N,N-Dimethylvaline

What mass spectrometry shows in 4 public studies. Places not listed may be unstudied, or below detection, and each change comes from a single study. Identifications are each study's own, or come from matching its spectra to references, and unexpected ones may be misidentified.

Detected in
cecum (Mus musculus with Escherichia coli); 1 study
cecum (Mus musculus); 1 study
cecal contents (Mus musculus); 1 study
colon mucosa (Mus musculus); 1 study
rumen fluid (Ovis aries); 1 study
blood plasma (Rattus norvegicus); 1 study